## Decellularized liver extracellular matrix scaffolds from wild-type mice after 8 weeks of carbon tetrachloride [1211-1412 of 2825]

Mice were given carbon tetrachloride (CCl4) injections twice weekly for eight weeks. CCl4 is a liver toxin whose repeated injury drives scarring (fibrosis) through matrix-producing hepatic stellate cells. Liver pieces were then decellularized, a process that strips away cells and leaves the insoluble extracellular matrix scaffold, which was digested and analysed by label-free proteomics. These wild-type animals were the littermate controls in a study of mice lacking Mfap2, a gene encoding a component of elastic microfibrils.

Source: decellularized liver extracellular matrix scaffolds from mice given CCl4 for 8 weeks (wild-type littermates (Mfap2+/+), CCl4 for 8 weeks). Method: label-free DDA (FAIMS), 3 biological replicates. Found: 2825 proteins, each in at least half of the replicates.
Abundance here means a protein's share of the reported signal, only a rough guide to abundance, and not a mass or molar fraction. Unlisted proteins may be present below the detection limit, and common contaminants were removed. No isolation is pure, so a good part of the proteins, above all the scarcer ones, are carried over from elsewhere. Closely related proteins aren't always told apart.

| gene name | accession | name | share (ppm) | detected in | usual location |
| --- | --- | --- | --- | --- | --- |
| Dus3l | A0A0R4IZY9 | tRNA-dihydrouridine(47) synthase | 48 | 3/3 |  |
| Uchl3 | A0A2I3BQ39 | Ubiquitin carboxyl-terminal hydrolase | 48 | 3/3 |  |
| Aco1 | P28271 | Cytoplasmic aconitate hydratase | 48 | 3/3 | cytoplasm and cytosol |
| Tat | Q8QZR1 | Tyrosine aminotransferase | 48 | 2/3 |  |
| Adss2 | P46664 | Adenylosuccinate synthetase isozyme 2 | 47 | 3/3 | cytoplasm and mitochondrion |
| Eif2b4 | Q61749 | Translation initiation factor eIF2B subunit delta | 47 | 3/3 | cytoplasm and cytosol |
| Cnn2 | Q08093 | Calponin-2 | 47 | 2/3 |  |
| Twf2 | Q9Z0P5 | Twinfilin-2 | 47 | 3/3 | cytoplasm and cytoskeleton |
| Arpc4 | P59999 | Actin-related protein 2/3 complex subunit 4 | 47 | 3/3 | cytoplasm and cytoskeleton |
| Rbm39 | Q8VH51 | RNA-binding protein 39 | 47 | 3/3 | nucleus |
| Igbp1 | Q61249 | Immunoglobulin-binding protein 1 | 47 | 3/3 | cytoplasm |
| Sec23ip | Q6NZC7 | SEC23-interacting protein | 47 | 3/3 | cytoplasmic vesicle and copii-coated vesicle membrane |
| Tpi1 | P17751 | Triosephosphate isomerase | 47 | 3/3 | cytoplasm |
| Trmt2a | Q8BNV1 | tRNA (uracil-5-)-methyltransferase homolog A | 47 | 3/3 | cytoplasm and cytosol |
| Spr | Q91XH5 | Sepiapterin reductase | 47 | 3/3 |  |
| Tia1 | P52912 | Cytotoxic granule associated RNA binding protein TIA1 | 46 | 3/3 | nucleus and cytoplasm |
| Parp12 | Q8BZ20 | Protein mono-ADP-ribosyltransferase PARP12 | 46 | 3/3 | nucleus and Golgi |
| Nme2 | Q01768 | Nucleoside diphosphate kinase B | 46 | 3/3 | cytoplasm and cell projection |
| Igfbp7 | Q61581 | Insulin-like growth factor-binding protein 7 | 46 | 3/3 | secreted |
| Snx9 | Q91VH2 | Sorting nexin-9 | 46 | 3/3 | cytoplasmic vesicle membrane and cell membrane |
| Nck1 | Q99M51 | SH2/SH3 adapter protein Nck1 | 46 | 3/3 | cytoplasm and endoplasmic reticulum |
| Shc1 | P98083 | SHC-transforming protein 1 | 46 | 3/3 | cytoplasm and cell junction |
| Gnb2 | E9QKR0 | Guanine nucleotide-binding protein G(I)/G(S)/G(T) subunit beta-2 | 46 | 3/3 |  |
| Eif4a3 | Q91VC3 | Eukaryotic initiation factor 4A-III | 46 | 3/3 | nucleus and cytoplasm |
| Cyp2d22 | Q9JKY7 | Cytochrome P450 | 46 | 2/3 |  |
| Dek | Q7TNV0 | Protein DEK | 46 | 3/3 | nucleus |
| Tpr | Q7M739 | Nucleoprotein TPR | 46 | 3/3 |  |
| Gdi2 | Q61598 | Rab GDP dissociation inhibitor beta | 46 | 3/3 | cytoplasm and membrane |
| H2-D1 | P01899 | H-2 class I histocompatibility antigen, D-B alpha chain | 45 | 3/3 | membrane |
| Hoga1 | Q9DCU9 | 4-hydroxy-2-oxoglutarate aldolase, mitochondrial | 45 | 3/3 | mitochondrion |
| Sp100 | Q8C405 | Nuclear autoantigen Sp-100 | 45 | 3/3 |  |
| Aspscr1 | A2ABZ8 | Tether-containing UBX domain for GLUT4 | 45 | 3/3 |  |
| Rdh16f1 | E9Q9P8 | RDH16 family member 1 | 45 | 3/3 |  |
| Kpna3 | O35344 | Importin subunit alpha-4 | 45 | 3/3 | cytoplasm and nucleus |
| Snrpe | P62305 | Small nuclear ribonucleoprotein E | 45 | 3/3 | cytoplasm and cytosol |
| Umps | P13439 | Uridine 5'-monophosphate synthase | 45 | 3/3 |  |
| Gclm | O09172 | Glutamate--cysteine ligase regulatory subunit | 45 | 3/3 |  |
| Tom1 | Q3UDC3 | Target of Myb protein 1 | 45 | 2/3 |  |
| Cacybp | Q9CXW3 | Calcyclin-binding protein | 45 | 3/3 | nucleus and cytoplasm |
| Tut7 | Q5BLK4 | Terminal uridylyltransferase 7 | 45 | 3/3 | cytoplasm |
| Myo1f | Q8CG29 | Myosin-1F-like protein | 44 | 3/3 |  |
| Ogdh | Q60597 | 2-oxoglutarate dehydrogenase complex component E1 | 44 | 3/3 | mitochondrion and nucleus |
| Slc10a1 | O08705 | Hepatic sodium/bile acid cotransporter | 44 | 2/3 | cell membrane |
| Pgd | Q9DCD0 | 6-phosphogluconate dehydrogenase, decarboxylating | 44 | 3/3 | cytoplasm |
| Qki | Q9QYS9 | KH domain-containing RNA-binding protein QKI | 44 | 3/3 | cytoplasm and nucleus |
| Akr7a2 | Q8CG76 | Aflatoxin B1 aldehyde reductase member 2 | 44 | 3/3 | mitochondrion and Golgi |
| Isca2 | Q9DCB8 | Iron-sulfur cluster assembly 2 homolog, mitochondrial | 44 | 3/3 | mitochondrion |
| Rbm25 | B2RY56 | RNA-binding protein 25 | 44 | 3/3 | nucleus and cytoplasm |
| Stxbp2 | F8WGM5 | Syntaxin-binding protein 2 | 44 | 3/3 |  |
| Col4a5 | Q63ZW6 | Col4a5 protein | 44 | 3/3 |  |
| Gstt3 | Q99L20 | Glutathione S-transferase theta-3 | 44 | 3/3 | cytoplasm |
| Gcc2 | Q8CHG3 | GRIP and coiled-coil domain-containing protein 2 | 44 | 3/3 | cytoplasm and Golgi |
| Zbp1 | A2APF7 | Z-DNA-binding protein 1 | 44 | 2/3 |  |
| Sntb2 | Q61235 | Beta-2-syntrophin | 44 | 3/3 | membrane and cytoplasmic vesicle |
| Bclaf1 | Q8K019 | Bcl-2-associated transcription factor 1 | 44 | 3/3 | cytoplasm and nucleus |
| Taldo1 | Q93092 | Transaldolase | 43 | 3/3 | nucleus and cytoplasm |
| Tbcel | Q8C5W3 | Tubulin-specific chaperone cofactor E-like protein | 43 | 3/3 | cytoplasm and cytoskeleton |
| Tdrd7 | Q8K1H1 | Tudor domain-containing protein 7 | 43 | 3/3 | cytoplasm |
| Fkbp11 | Q9D1M7 | Peptidyl-prolyl cis-trans isomerase FKBP11 | 43 | 3/3 | membrane |
| Gsto1 | O09131 | Glutathione S-transferase omega-1 | 43 | 3/3 | cytoplasm and cytosol |
| Larp1 | Z4YJT3 | La-related protein 1 | 43 | 2/3 |  |
| RtcA | Q9D7H3 | RNA 3'-terminal phosphate cyclase | 43 | 3/3 | nucleus and nucleoplasm |
| Ncoa5 | Q91W39 | Nuclear receptor coactivator 5 | 43 | 2/3 | nucleus |
| Nucb1 | A0A1C7CYU3 | Nucleobindin-1 | 42 | 3/3 |  |
| Mcee | Q9D1I5 | Methylmalonyl-CoA epimerase, mitochondrial | 42 | 2/3 | mitochondrion |
| Hao1 | Q9WU19 | 2-Hydroxyacid oxidase 1 | 42 | 3/3 | peroxisome |
| Prpf6 | Q91YR7 | Pre-mRNA-processing factor 6 | 42 | 2/3 | nucleus and nucleoplasm |
| Ssr4 | Q9D8L3 | Signal sequence receptor subunit delta | 42 | 3/3 |  |
| Pdzk1 | Q9JIL4 | Na(+)/H(+) exchange regulatory cofactor NHE-RF3 | 42 | 2/3 | membrane and cell membrane |
| Cyp4f14 | Q9EP75 | Leukotriene-B4 omega-hydroxylase 3 | 42 | 3/3 | endoplasmic reticulum and microsome membrane |
| Ppp2r1a | Q76MZ3 | Serine/threonine-protein phosphatase 2A 65 kDa regulatory subunit A alpha isoform | 42 | 2/3 | cytoplasm and nucleus |
| Hook2 | Q7TMK6 | Protein Hook homolog 2 | 41 | 3/3 | cytoplasm and cytoskeleton |
| Reep6 | Q9JM62 | Receptor expression-enhancing protein 6 | 41 | 3/3 | endoplasmic reticulum and cytoplasmic vesicle |
| Epb41l5 | Q8BGS1 | Band 4.1-like protein 5 | 41 | 3/3 | cytoplasm and cell junction |
| Il16 | O54824 | Pro-interleukin-16 | 41 | 3/3 | secreted and cytoplasm |
| Prps1l3 | G3UXL2 | Ribose-phosphate diphosphokinase | 41 | 2/3 |  |
| Poldip3 | Q8BG81 | Polymerase delta-interacting protein 3 | 41 | 3/3 | nucleus and cytoplasm |
| Itsn2 | B2RR82 | Intersectin-2 | 41 | 3/3 |  |
| Ufl1 | Q8CCJ3 | E3 UFM1-protein ligase 1 | 41 | 3/3 | endoplasmic reticulum and cytoplasm |
| Fhod1 | Q6P9Q4 | FH1/FH2 domain-containing protein 1 | 41 | 2/3 | cytoplasm and cytosol |
| Trip6 | Q9Z1Y4 | Thyroid receptor-interacting protein 6 | 41 | 3/3 | cytoplasm and cytoskeleton |
| Pon3 | Q62087 | Serum paraoxonase/lactonase 3 | 41 | 3/3 | secreted and extracellular space |
| Bid | P70444 | BH3-interacting domain death agonist | 41 | 3/3 | cytoplasm and mitochondrion |
| Lrrfip2 | E9QN52 | Leucine-rich repeat flightless-interacting protein 2 | 41 | 2/3 |  |
| Gna13 | P27601 | Guanine nucleotide-binding protein subunit alpha-13 | 41 | 3/3 | membrane and melanosome |
| Bola2 | Q8BGS2 | BolA-like protein 2 | 41 | 3/3 | cytoplasm and nucleus |
| Man2a1 | P27046 | Alpha-mannosidase 2 | 41 | 3/3 | Golgi |
| Srsf7 | Q8BL97 | Serine/arginine-rich splicing factor 7 | 41 | 3/3 | nucleus and cytoplasm |
| Agxt | O35423 | Alanine--glyoxylate aminotransferase | 41 | 3/3 | peroxisome and mitochondrion |
| Pak2 | Q8CIN4 | Serine/threonine-protein kinase PAK 2 | 40 | 2/3 | cytoplasm and nucleus |
| Col2a1 | P28481 | Collagen alpha-1(II) chain | 40 | 3/3 | secreted and extracellular space |
| Abcf3 | Q8K268 | ATP-binding cassette sub-family F member 3 | 40 | 3/3 |  |
| Atp5f1e | P56382 | ATP synthase F(1) complex subunit epsilon, mitochondrial | 40 | 3/3 | mitochondrion |
| Hsp90aa1 | P07901 | Heat shock protein HSP 90-alpha | 40 | 2/3 | nucleus and cytoplasm |
| Mybbp1a | Q7TPV4 | Myb-binding protein 1A | 40 | 3/3 | nucleus and nucleolus |
| Abraxas2 | D3Z4D8 | BRISC complex subunit Abraxas 2 | 40 | 3/3 |  |
| Smarcc2 | Q3UID0 | SWI/SNF complex subunit SMARCC2 | 40 | 3/3 |  |
| Mtco2 | P00405 | Cytochrome c oxidase subunit 2 | 40 | 2/3 | mitochondrion |
| Isg15 | Q64339 | Ubiquitin-like protein ISG15 | 40 | 2/3 | cytoplasm and secreted |
| Gfm1 | Q8K0D5 | Elongation factor G, mitochondrial | 40 | 3/3 | mitochondrion |
| Exosc10 | P56960 | Exosome complex component 10 | 40 | 3/3 | cytoplasm and nucleus |
| Rufy3 | A0A0G2JFT8 | Protein RUFY3 | 40 | 3/3 |  |
| Palmd | Q9JHU2 | Palmdelphin | 40 | 3/3 | cytoplasm and cell projection |
| Lap3 | Q9CPY7 | Cytosol aminopeptidase | 39 | 3/3 | cytoplasm |
| Lims1 | Q9D7B2 | LIM and senescent cell antigen-like-containing domain protein | 39 | 3/3 |  |
| Gm37240 | E9QAY5 | Predicted gene, 37240 | 39 | 3/3 |  |
| Mtus1 | Q5HZI1 | Microtubule-associated tumor suppressor 1 homolog | 39 | 3/3 | mitochondrion and Golgi |
| Pxdn | Q3UQ28 | Peroxidasin homolog | 39 | 3/3 | secreted and extracellular space |
| H2-Q10 | P01898 | H-2 class I histocompatibility antigen, Q10 alpha chain | 39 | 2/3 | membrane |
| Mpg | Q04841 | DNA-3-methyladenine glycosylase | 39 | 3/3 | cytoplasm and mitochondrion |
| U2af1 | Q9D883 | Splicing factor U2AF 35 kDa subunit | 39 | 2/3 | nucleus |
| Larp4b | Q6A0A2 | La-related protein 4B | 39 | 3/3 | cytoplasm and cytosol |
| Prkaca | P05132 | cAMP-dependent protein kinase catalytic subunit alpha | 39 | 3/3 | cytoplasm and cell membrane |
| Rbm26 | E9PYZ7 | RNA-binding protein 26 | 39 | 2/3 |  |
| Prkar2a | A0A0A6YX73 | cAMP-dependent protein kinase type II-alpha regulatory subunit | 39 | 3/3 |  |
| Gart | Q64737 | Trifunctional purine biosynthetic protein adenosine-3 | 39 | 3/3 |  |
| Iscu | Q9D7P6 | Iron-sulfur cluster assembly enzyme ISCU | 39 | 3/3 | mitochondrion |
| Dap3 | G3X9M0 | 28S ribosomal protein S29, mitochondrial | 39 | 3/3 |  |
| Vcp | Q01853 | Transitional endoplasmic reticulum ATPase | 39 | 3/3 | cytoplasm and cytosol |
| Rplp0 | P14869 | Large ribosomal subunit protein uL10 | 39 | 3/3 | nucleus and cytoplasm |
| Ptk2b | E9Q2A6 | Non-specific protein-tyrosine kinase | 39 | 3/3 |  |
| Eif2d | E9PUG7 | Eukaryotic translation initiation factor 2D | 39 | 3/3 |  |
| Ifi211 | P0DOV1 | Interferon-activable protein 211 | 39 | 3/3 | nucleus |
| Nfib | I7HIP8 | Nuclear factor 1 | 39 | 3/3 |  |
| Qdpr | Q8BVI4 | Dihydropteridine reductase | 39 | 3/3 |  |
| Atp5c1 | Q8C2Q8 | ATP synthase subunit gamma | 38 | 3/3 |  |
| Magix | Q4KL35 | PDZ domain-containing protein MAGIX | 38 | 3/3 |  |
| Ikbke | Q9R0T8 | Inhibitor of nuclear factor kappa-B kinase subunit epsilon | 38 | 3/3 | cytoplasm and nucleus |
| Pla2g7 | Q60963 | Platelet-activating factor acetylhydrolase | 38 | 3/3 | secreted and extracellular space |
| Acsf3 | Q3URE1 | Malonate--CoA ligase ACSF3, mitochondrial | 38 | 3/3 | mitochondrion |
| Cdc73 | Q8JZM7 | Parafibromin | 38 | 3/3 | nucleus |
| Nup93 | Q8BJ71 | Nuclear pore complex protein Nup93 | 38 | 3/3 | nucleus and nuclear pore complex |
| Uqcrc1 | Q9CZ13 | Cytochrome b-c1 complex subunit 1, mitochondrial | 38 | 3/3 | mitochondrion |
| Hprt1 | P00493 | Hypoxanthine-guanine phosphoribosyltransferase | 38 | 3/3 | cytoplasm |
| Cops7a | D3YVI6 | COP9 signalosome complex subunit 7a | 38 | 3/3 |  |
| Ssb | P32067 | Lupus La protein homolog | 38 | 3/3 | nucleus |
| Slfn5 | Q8CBA2 | Schlafen family member 5 | 38 | 2/3 |  |
| Snrpc | Q62241 | U1 small nuclear ribonucleoprotein C | 38 | 3/3 | nucleus |
| Oasl1 | Q8VI94 | 2'-5'-oligoadenylate synthase-like protein 1 | 38 | 3/3 | nucleus and nucleolus |
| Itgb1 | P09055 | Integrin beta-1 | 38 | 3/3 | cell membrane and cell projection |
| Aebp1 | Q640N1 | Adipocyte enhancer-binding protein 1 | 38 | 3/3 | secreted and cytoplasm |
| Fkbp3 | Q62446 | Peptidyl-prolyl cis-trans isomerase FKBP3 | 38 | 2/3 | nucleus |
| Rab18 | P35293 | Ras-related protein Rab-18 | 37 | 3/3 | endoplasmic reticulum and Golgi |
| C6 | E9Q6D8 | Complement component C6 | 37 | 3/3 | secreted and target cell membrane |
| Pdcl3 | Q8BVF2 | Phosducin-like protein 3 | 37 | 3/3 | cytoplasm and perinuclear region |
| Dpys | Q9EQF5 | Dihydropyrimidinase | 37 | 3/3 |  |
| Cap1 | P40124 | Adenylyl cyclase-associated protein 1 | 37 | 3/3 | cell membrane |
| Ces1 | Q8VCC2 | Liver carboxylesterase 1 | 37 | 3/3 | endoplasmic reticulum and cytoplasm |
| Sdhb | Q9CQA3 | Succinate dehydrogenase [ubiquinone] iron-sulfur subunit, mitochondrial | 37 | 2/3 | mitochondrion |
| Rbm15 | Q0VBL3 | RNA-binding protein 15 | 37 | 3/3 | nucleus and nucleoplasm |
| F10 | O88947 | Coagulation factor X | 37 | 3/3 | secreted |
| Stau1 | A2A5R8 | Double-stranded RNA-binding protein Staufen homolog 1 | 37 | 3/3 |  |
| Hdac1 | O09106 | Histone deacetylase 1 | 37 | 3/3 | nucleus |
| Coro1a | O89053 | Coronin-1A | 37 | 3/3 | cytoplasm and cytoskeleton |
| Usp4 | A0A0A6YW28 | Ubiquitin carboxyl-terminal hydrolase | 37 | 2/3 |  |
| Agfg1 | A0A087WNV1 | Arf-GAP domain and FG repeat-containing protein 1 | 37 | 3/3 |  |
| Ybx1 | P62960 | Y-box-binding protein 1 | 37 | 3/3 | cytoplasm and nucleus |
| Tmod3 | Q9JHJ0 | Tropomodulin-3 | 37 | 2/3 | cytoplasm and cytoskeleton |
| Slc16a1 | P53986 | Monocarboxylate transporter 1 | 37 | 3/3 | cell membrane and basolateral cell membrane |
| Htatip2 | Q9Z2G9 | Protein HTATIP2 | 37 | 3/3 | cytoplasm |
| Fmnl1 | A2AB60 | Formin-like protein 1 | 37 | 3/3 |  |
| Sptbn2 | Q68FG2 | Spectrin beta chain | 36 | 2/3 |  |
| Pmvk | D3YXP6 | Phosphomevalonate kinase | 36 | 3/3 |  |
| Prkcsh | O08795 | Glucosidase 2 subunit beta | 36 | 3/3 | endoplasmic reticulum |
| Slc38a3 | Q9DCP2 | Sodium-coupled neutral amino acid transporter 3 | 36 | 3/3 | cell membrane and basolateral cell membrane |
| Inpp4a | D3YUL8 | Phosphatidylinositol-3,4-bisphosphate 4-phosphatase | 36 | 3/3 |  |
| Ppp1r21 | Q3TDD9 | Protein phosphatase 1 regulatory subunit 21 | 36 | 3/3 | early endosome |
| Safb | D3YXK2 | Scaffold attachment factor B1 | 36 | 2/3 | nucleus |
| Tyk2 | Q9R117 | Non-receptor tyrosine-protein kinase TYK2 | 36 | 3/3 |  |
| Rpl21 | O09167 | Large ribosomal subunit protein eL21 | 36 | 2/3 | cytoplasm and cytosol |
| Pygb | Q8CI94 | Glycogen phosphorylase, brain form | 36 | 3/3 |  |
| Ddx3y | Q62095 | ATP-dependent RNA helicase DDX3Y | 36 | 3/3 | cytoplasm and nucleus |
| Dmd | P11531 | Dystrophin | 36 | 3/3 | cell membrane and sarcolemma |
| Cyp2a4 | P15392 | Cytochrome P450 2A4 | 36 | 3/3 | endoplasmic reticulum and microsome membrane |
| Cfi | Q61129 | Complement factor I | 36 | 3/3 | secreted and extracellular space |
| Denr | Q9CQJ6 | Density-regulated protein | 36 | 3/3 | cytoplasm |
| Hs1bp3 | A0A1W2P6R8 | HCLS1-binding protein 3 | 36 | 3/3 |  |
| Kpnb1 | P70168 | Importin subunit beta-1 | 36 | 3/3 | cytoplasm and nucleus |
| Nosip | Q9D6T0 | Nitric oxide synthase-interacting protein | 35 | 3/3 | cytoplasm and nucleus |
| Efemp2 | Q9WVJ9 | EGF-containing fibulin-like extracellular matrix protein 2 | 35 | 3/3 | secreted and extracellular space |
| Akap8 | Q9DBR0 | A-kinase anchor protein 8 | 35 | 3/3 | nucleus and nucleolus |
| Hp1bp3 | Q3TEA8 | Heterochromatin protein 1-binding protein 3 | 35 | 3/3 | nucleus and chromosome |
| Apbb1ip | Q8R5A3 | Amyloid beta A4 precursor protein-binding family B member 1-interacting protein | 35 | 3/3 | cell membrane and cell projection |
| Smap1 | Q91VZ6 | Stromal membrane-associated protein 1 | 35 | 3/3 | cell membrane |
| Braf | P28028 | Serine/threonine-protein kinase B-raf | 35 | 2/3 | nucleus and cytoplasm |
| Mesd | Q9ERE7 | LRP chaperone MESD | 35 | 3/3 | endoplasmic reticulum |
| Sh3kbp1 | Q8R550 | SH3 domain-containing kinase-binding protein 1 | 35 | 3/3 | cytoplasm and cytoskeleton |
| Smg6 | P61406 | Telomerase-binding protein EST1A | 35 | 3/3 | nucleus and nucleolus |
| Stx5a | I1E4X1 | Syntaxin 5A | 35 | 3/3 |  |
| Atp5pd | Q9DCX2 | ATP synthase peripheral stalk subunit d, mitochondrial | 35 | 3/3 | mitochondrion |
| Csnk2a1 | Q60737 | Casein kinase II subunit alpha | 35 | 3/3 | nucleus |
| Dnajb4 | Q9D832 | DnaJ homolog subfamily B member 4 | 34 | 3/3 | cytoplasm and cell membrane |
| Ecpas | Q6PDI5 | Proteasome adapter and scaffold protein ECM29 | 34 | 3/3 | endoplasmic reticulum and endosome |
| Triobp | A0A2U3TZ82 | TRIO and F-actin-binding protein | 34 | 2/3 |  |
| Coq8b | Q566J8 | Atypical kinase COQ8B, mitochondrial | 34 | 3/3 | mitochondrion and cytoplasm |
| Rnpep | E9PYF1 | Aminopeptidase B | 34 | 3/3 |  |
| Vapb | Q9QY76 | Vesicle-associated membrane protein-associated protein B | 34 | 3/3 | endoplasmic reticulum |
| Map1s | A0A1D5RLY6 | Microtubule-associated protein 1S | 34 | 3/3 |  |
| Dnajc10 | Q9DC23 | DnaJ homolog subfamily C member 10 | 34 | 3/3 | endoplasmic reticulum |
| Rap1b | Q99JI6 | Ras-related protein Rap-1b | 34 | 2/3 | cell membrane and cytoplasm |
| Cyp2c37 | P56654 | Cytochrome P450 2C37 | 34 | 3/3 | endoplasmic reticulum and microsome membrane |
| Pin1 | Q9QUR7 | Peptidyl-prolyl cis-trans isomerase NIMA-interacting 1 | 34 | 2/3 | nucleus and cytoplasm |